== RPS11A Small ribosomal subunit protein uS17A, Saccharomyces cerevisiae ==

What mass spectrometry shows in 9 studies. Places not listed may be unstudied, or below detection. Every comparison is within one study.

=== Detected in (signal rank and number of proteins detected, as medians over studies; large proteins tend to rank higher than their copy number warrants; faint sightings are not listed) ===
- yeast bread (Triticum aestivum with Saccharomyces cerevisiae)  #200 of 1400 (1 study)

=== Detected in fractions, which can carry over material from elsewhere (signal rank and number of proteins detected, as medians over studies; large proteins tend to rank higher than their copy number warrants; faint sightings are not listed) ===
- cultured cells, carbonate-washed membranes  #45 of 2900 (1 study)
- cultured cells, crude membranes  #150 of 3500 (1 study)
- cultured cells, ER membranes, Rtn1 immunoisolation  #190 of 2300 (1 study)
- cultured cells, ER membranes, Elo3 immunoisolation  #240 of 2100 (1 study)
- cultured cells, mitochondria  #410 of 3500 (2 studies, 230 to 590)
- cultured cells, vacuoles  #260 of 1200 (2 studies, 220 to 310)

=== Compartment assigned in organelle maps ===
- ribosome  yeast cells

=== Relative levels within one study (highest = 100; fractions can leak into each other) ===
- fractions of cultured cells: carbonate-washed membranes 100, crude membranes 48, whole 27, ER membranes, Rtn1 immunoisolation 17

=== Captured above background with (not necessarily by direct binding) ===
- Prp43-TAP pull-down vs untagged control pull-down, in TAP pull-downs from Saccharomyces cerevisiae BY4741 cells grown in YPD: 7.2x (n=4)

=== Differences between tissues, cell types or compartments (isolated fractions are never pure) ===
- Elo3-isolated ER membranes vs whole cell lysate, in Saccharomyces cerevisiae cells expressing Elo3 bait grown in SCD complete medium: 3.2x higher (n=3)
- Rtn1-isolated ER membranes vs whole cell lysate, in Saccharomyces cerevisiae cells expressing Rtn1 bait grown in SCD complete medium: 4.5x higher (n=3)